**mago (Protein mago nashi), Drosophila melanogaster [P49028]**

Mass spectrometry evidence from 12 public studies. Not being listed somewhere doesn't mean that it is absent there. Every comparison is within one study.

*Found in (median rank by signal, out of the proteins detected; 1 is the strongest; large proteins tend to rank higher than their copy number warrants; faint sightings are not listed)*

larva — rank 1100 of 5000 (1 study)
prepupa — rank 1300 of 6900 (1 study)
S2R+ cells — rank 1200 of 4200 (1 study)
preblastoderm embryo extract — rank 1100 of 2500 (1 study)
head — rank 1700 of 5300 (3 studies, 1600 to 2100)
whole body — rank 2100 of 4900 (2 studies, 1800 to 2400)
testis — rank 3900 of 5700 (1 study)

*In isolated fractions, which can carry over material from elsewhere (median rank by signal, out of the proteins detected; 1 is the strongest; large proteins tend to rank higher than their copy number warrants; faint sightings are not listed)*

embryo, nucleus — rank 350 of 3600 (1 study)
L2-4 cells, chromatin — rank 640 of 3400 (1 study)
L2-4 cells, soluble nuclear extract — rank 840 of 3800 (1 study)
Kc167 cells, nucleus — rank 880 of 3600 (1 study)
L2-4 cells, cytoplasm — rank 960 of 3300 (1 study)

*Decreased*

Drosophila S2R+ cells; Fl(2)d knockdown vs lacZ control knockdown: 1.7-fold (n=4)

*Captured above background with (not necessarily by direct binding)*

oligo-dT polyA+ RNA pull-downs from Drosophila S2 cells; UV crosslinked vs non-crosslinked: 11-fold (n=3)
oligo-dT polyA+ RNA pull-downs from Drosophila S2 cells; formaldehyde crosslinked vs non-crosslinked: 9.1-fold (n=3)